Mus musculus Entpd2, Ectonucleoside triphosphate diphosphohydrolase 2

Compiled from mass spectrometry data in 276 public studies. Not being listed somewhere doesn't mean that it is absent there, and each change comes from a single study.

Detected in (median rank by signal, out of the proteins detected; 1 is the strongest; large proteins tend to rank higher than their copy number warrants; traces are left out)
  superior mesenteric artery  #80 of 2400 (1 study)
  sciatic nerve  #360 of 5500 (6 studies, 220 to 600)
  aorta  #340 of 3600 (5 studies, 100 to 420)
  thoracic aorta  #380 of 4400 (2 studies, 360 to 410)
  hepatoma cells  #540 of 8600 (1 study)
  gonadal white adipocytes  #510 of 7600 (1 study)
  gonadal white adipose tissue  #200 of 1000 (1 study)
  peripheral nerve  #350 of 2900 (1 study)
  ear dermis  #290 of 2000 (1 study)
  back skin dermis  #290 of 1900 (1 study)
  dorsal root ganglion  #620 of 7900 (3 studies, 530 to 650)
  small mesenteric artery  #240 of 1100 (1 study)
  visceral adipose tissue  #640 of 6300 (2 studies, 590 to 680)
  subcutaneous adipose tissue  #640 of 6200 (2 studies, 510 to 760)
  carotid artery  #160 of 300 (1 study)
  NCU10K cells  #580 of 3600 (1 study)
  subcutaneous white adipose tissue  #770 of 6100 (3 studies, 310 to 1700)
  AML12 cells  #680 of 4100 (3 studies, 510 to 1600)
  aortic root  #560 of 2400 (1 study)
  gastrocnemius muscle  #700 of 3500 (2 studies, 510 to 900)
  epididymal white adipose tissue  #930 of 5300 (4 studies, 730 to 1800)
  paw skin  #1200 of 6900 (2 studies, 960 to 1300)
  adipose tissue  #1100 of 6500 (1 study)
  mini-oocytes  #1100 of 6000 (1 study)
  middle cerebral artery  #480 of 1100 (1 study)
  prostate  #870 of 3100 (2 studies, 740 to 990)
  hypothalamus  #1200 of 6000 (7 studies, 860 to 2000)
  astrocytes  #1300 of 6800 (2 studies, 590 to 2100)
  cardiomyocytes  #1300 of 5500 (1 study)
  reprogrammed hepatocytes  #1100 of 3800 (1 study)
  cortex  #1400 of 5400 (2 studies, 870 to 2000)
  trachea  #720 of 1300 (1 study)
  quadriceps muscle  #1400 of 4700 (2 studies, 830 to 1900)
  tibialis anterior muscle  #1100 of 3000 (1 study)
  right ventricle  #1500 of 4800 (2 studies, 1100 to 1800)
  pancreas  #1800 of 7400 (2 studies, 1600 to 2000)
  cortical cultures (Mus musculus with Human alphaherpesvirus 1)  #1400 of 4100 (1 study)
  sperm  #1400 of 4200 (3 studies, 890 to 2700)
  right atrium  #1700 of 5500 (2 studies, 730 to 2600)
  colon (Mus musculus with Citrobacter rodentium)  #1600 of 4700 (1 study)
  left atrium  #1700 of 5300 (2 studies, 730 to 2600)
  cecal submucosal edema  #1100 of 2100 (1 study)
  gonadal adipose tissue  #1900 of 6400 (1 study)
  aortic arch  #1000 of 1900 (2 studies, 970 to 1100)
  jejunum  #2100 of 7600 (2 studies, 1200 to 3000)
  circle of Willis  #1500 of 4000 (1 study)
  distal colon  #1900 of 6000 (1 study)
  round spermatids  #1700 of 5200 (1 study)
  tendon  #1300 of 3000 (2 studies, 1200 to 1400)
  cortical cultures  #1600 of 4200 (1 study)
  nucleus accumbens  #1800 of 5400 (1 study)
  brown adipose tissue  #1700 of 4700 (7 studies, 1100 to 2200)
  proximal colon  #2000 of 5900 (1 study)
  testis  #1900 of 5200 (9 studies, middle half 1600 to 2300)
  left ventricle  #1800 of 4700 (4 studies, 1300 to 2300)
  colon  #1600 of 3900 (9 studies, middle half 1500 to 2300)
  oocytes  #1600 of 3600 (2 studies, 1500 to 1700)
  soleus muscle  #1900 of 4800 (5 studies, 940 to 2400)
  hippocampal slice culture  #1100 of 1800 (1 study)
  stomach  #2400 of 7700 (3 studies, 1300 to 4900)
  full-grown oocytes  #1700 of 3800 (2 studies, 1500 to 1900)
  lung  #2200 of 6500 (8 studies, middle half 1700 to 3000)
  skeletal muscle  #1800 of 4200 (6 studies, 1500 to 2500)
  striatum  #2300 of 6700 (4 studies, 1900 to 4100)
  prefrontal cortex  #2300 of 6200 (3 studies, 2100 to 3900)
  hippocampus  #2000 of 4700 (32 studies, middle half 1700 to 2200)
  ileum  #2300 of 6100 (1 study)
  small intestine  #2500 of 6900 (1 study)
  forebrain  #2700 of 7600 (1 study)
  dentate gyrus granule cell layer  #1900 of 3700 (1 study)
  heart  #2100 of 4400 (16 studies, middle half 1800 to 2300)
  corpus callosum  #2300 of 5100 (2 studies, 2000 to 2500)
  medial prefrontal cortex  #1600 of 2400 (1 study)
  MII oocytes  #2300 of 5200 (2 studies, 1900 to 2700)
  mammary xenograft tumor (Homo sapiens with Mus musculus)  #2900 of 8100 (1 study)
  cerebral cortex  #2400 of 5600 (12 studies, middle half 1900 to 2900)
  skin  #1700 of 2600 (4 studies, 760 to 4400)
  intestine  #2900 of 7600 (3 studies, 1800 to 3500)
  rectus femoris muscle  #1700 of 2700 (1 study)
  retina  #2600 of 6100 (5 studies, 2100 to 3300)
  submandibular gland  #2100 of 3900 (1 study)
  brain  #2600 of 6000 (29 studies, middle half 2000 to 3000)
  morula  #2300 of 4300 (2 studies, 1600 to 3000)
  heart infarct border zone  #1900 of 2900 (1 study)
  late 2-cell embryo  #2700 of 5200 (2 studies, 2300 to 3000)
  sublingual gland  #2400 of 3900 (1 study)
  thymus  #3400 of 7900 (2 studies, 2700 to 4100)
  heart left ventricle  #2700 of 5000 (3 studies, 1400 to 2900)
  cecum  #2500 of 4200 (1 study)
  diaphragm  #3100 of 6100 (1 study)
  late 1-cell embryo  #2900 of 5200 (2 studies, 2400 to 3400)
  frontal cortex  #2700 of 4200 (1 study)
  pancreatic islets  #3500 of 7200 (4 studies, 2200 to 4100)
  thalamus  #3900 of 8800 (1 study)
  intestinal epithelial cells  #3800 of 7300 (1 study)
  ovary  #3800 of 6900 (2 studies, 3600 to 4000)
  spinal cord stem cell cultures  #4100 of 7700 (1 study)
  microglia  #3600 of 6000 (2 studies, 2900 to 4400)
  cerebellum  #3800 of 6500 (4 studies, 3600 to 4200)
  spleen  #4400 of 8500 (4 studies, 2700 to 5500)
  pancreatic cancer organoids  #3500 of 5100 (1 study)
  liver  #4200 of 7200 (3 studies, 2700 to 5300)
  kidney tubules  #4000 of 6600 (1 study)
  kidney  #4100 of 6600 (9 studies, middle half 3500 to 4300)
  spermatogonia  #4800 of 7300 (1 study)
  CD8+ T cells  #4900 of 7700 (1 study)
  lung fibroblasts  #4800 of 7100 (1 study)
  hippocampal graft (Homo sapiens with Mus musculus)  #5300 of 7600 (1 study)
  Hepa 1-6 cells  #5400 of 7800 (1 study)

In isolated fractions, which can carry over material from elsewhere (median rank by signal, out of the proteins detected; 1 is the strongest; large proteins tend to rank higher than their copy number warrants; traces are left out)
  lung, extracellular vesicles  #120 of 2600 (1 study)
  testis, extracellular vesicles  #65 of 500 (1 study)
  tail tendon, soluble fraction  #160 of 2600 (1 study)
  adipocytes, extracellular vesicles  #150 of 1800 (1 study)
  E0771 LM2 cells, plasma membrane  #270 of 3300 (1 study)
  tail tendon, high salt/SDS extract  #220 of 1100 (1 study)
  sciatic nerve, myelin  #230 of 1000 (1 study)
  urinary bladder, integral membranes  #370 of 1800 (1 study)
  brain, extracellular vesicles  #460 of 2400 (2 studies, 230 to 690)
  gonadal white adipocytes, culture medium  #980 of 6900 (1 study)
  heart, membranes  #630 of 2700 (1 study)
  lung, integral membranes  #590 of 2200 (1 study)
  striatum, synaptic membranes  #660 of 2400 (1 study)
  brain, membranes  #1100 of 3900 (1 study)
  hippocampus, synaptosomes  #1600 of 6600 (2 studies, 1400 to 1700)
  striatum, synaptosomes  #1700 of 7800 (1 study)
  cerebral cortex, synaptosomes  #2000 of 8100 (1 study)

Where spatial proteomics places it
  plasma membrane  liver

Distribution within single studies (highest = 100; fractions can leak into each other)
  right atrium 100, left atrium 99, left ventricle 37, right ventricle 37
  brain 100, kidney 46, liver 21
  hippocampus 100, cerebral cortex 81, cerebellum 39
  brain 100, kidney 36, liver 14
  subcutaneous white adipose tissue 100, gonadal adipose tissue 83, brain 27, stomach 23, down to bone marrow 10
  sciatic nerve 100, dorsal root ganglion 37, paw skin 14, dorsal spinal cord 13

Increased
  4 weeks vs 1 week of age [brain of C57BL/6J mice]: 2.2x (n=9)
  pexidartinib (PLX3397) microglia depletion vs untreated control [cerebrospinal fluid of 3-month-old C57BL/6J mice]: 3.8x (n=9)
  lysolecithin lesion at 14 dpi vs no injection [corpus callosum of mice]: 1.9x (n=5)
  Rbm20-R636Q homozygous (DCM) vs wild type, both given PBS [hearts of mice]: 1.4x (n=4)
  Rbm20 P635L knock-in vs wild type [NP-40 soluble fraction of left ventricles of 14-17 week old mice]: 1.5x (n=6)
  Rbm20 R636Q knock-in vs wild type [NP-40 soluble fraction of left ventricles of 14-17 week old mice]: 1.4x (n=6)
  liver-specific Uox knockout vs control [kidney of mice with hepatocyte-specific Uox deletion and control mice]: 1.7x (n=6)
  liver-specific Lonp1 knockout vs wild type [liver of mice]: 27x (n=3)
  hepatocyte-specific Atg7 knockout vs control [cytoplasmic fraction of livers from 3-month-old C57BL/6 mice]: 9x
  hepatocyte Atg7 knockout with p62 S351A vs control [cytoplasmic fraction of livers from 3-month-old C57BL/6 mice]: 4.9x
  32 °C vs 37 °C, both in 350 mOsm/l medium [quiescent primary lung fibroblasts from mice, grown to confluence in culture]: 2x (n=2)
  APP NL-G-F knock-in vs wild type, 12 months old [CD11b-positive microglia isolated from cerebrum of mice]: 6.3x (n=3)
  4F mini-oocytes (day 21) vs in vivo fully grown oocytes [oocyte-like cells (mini-oocytes) induced in culture from mouse embryonic stem cells vs fully grown oocytes collected from ovaries of mice]: 1.7x (n=3)
  8F mini-oocytes (day 21) vs in vivo fully grown oocytes [oocyte-like cells (mini-oocytes) induced in culture from mouse embryonic stem cells vs fully grown oocytes collected from ovaries of mice]: 1.8x (n=3)
  postnatal day 10 vs day 5 [oocytes isolated from mouse ovaries]: 2.7x (n=6)
  beta-cell Vps41 knockout vs floxed control [pancreatic islets of female mice]: 4.8x (n=3)
  zygotene vs leptotene spermatocytes [sorted male germ cells from mouse testis]: 2.4x (n=3)
  4 weeks vs 1 week of age [spleen of C57BL/6J mice]: 1.8x (n=10)
  glutamatergic neuron-specific Fbxo7 knockout vs wild type [synaptic membrane fraction from striatum of mice]: 1.6x (n=3)
  human aromatase overexpression (AROM+) vs wild type [testis of 11-month-old male mice]: 2.9x (n=3)

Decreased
  angiotensin II infusion vs saline [aorta segments of adult male Apoe-/- mice]: 1.9x (n=48)
  angiotensin II infusion vs saline [aorta segments of adult male Ldlr-/- mice]: 1.9x (n=48)
  high-fat diet vs regular chow diet, 3 months [aorta of Ldlr-deficient mice]: 1.8x (n=4)
  high-fat diet vs regular chow diet, 6 months [aorta of Ldlr-deficient mice]: 1.5x (n=4)
  angiotensin II infusion vs no angiotensin II, in control mice [whole aorta of Srf-floxed mice treated with tamoxifen]: 1.6x (n=6)
  unstable plaque vs healthy plaque-free artery [carotid artery and aortic vessel segments of ApoE-/- C57BL/6J mice on a high-fat diet after tandem stenosis surgery]: quantified only in Healthy artery (n=8)
  DSS colitis day 10 vs healthy [decellularized extracellular matrix of colon from mice]: 3.6x (n=5)
  DSS colitis day 38 vs healthy [decellularized extracellular matrix of colon from mice]: 2.7x (n=5)
  DSS colitis day 80 vs healthy [decellularized extracellular matrix of colon from mice]: 6.1x (n=5)
  young plasma sEV injection vs PBS injection [kidney of 21-month-old male C57BL/6J mice]: 1.3x (n=4)
  p62 T352A knock-in vs p62 wild type, both with hepatocyte Atg7 knockout [cytoplasmic fraction of livers from 3-month-old C57BL/6 mice]: 7.1x
  skin incision vs sham [skin of mice]: 1.5x (n=3)
  imiquimod with vehicle gel vs vehicle gel only [back skin of adult mice]: 1.6x (n=6)
  cold (5 °C) vs thermoneutral (30 °C), 3 weeks [subcutaneous white adipose tissue of male C57BL/6J mice]: 1.7x (n=5)
  smooth muscle-specific LRP1 knockout vs wild type [superior mesenteric artery of 14-week-old mice]: 1.8x (n=4)

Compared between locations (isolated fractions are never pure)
  isolated brain endothelial cells vs full brain tissue [Mus musculus]: 2x lower (n=4)
  cerebellum vs hippocampus, males [Mus musculus synaptic membranes]: 3x lower (n=4)
  dorsal spinal cord vs dorsal root ganglia [Mus musculus]: 2.6x lower (n=6)
  kidney vs brain [Mus musculus]: 2.2x lower (n=2)
  kidney vs brain [Mus musculus]: 2.8x lower (n=2)
  left atrium vs left ventricle [heart tissue of mice]: 2.7x higher (n=3)
  liver vs brain [Mus musculus]: 4.8x lower (n=2)
  liver vs brain [Mus musculus]: 7.3x lower (n=2)
  right atrium vs right ventricle [heart tissue of mice]: 2.7x higher (n=3)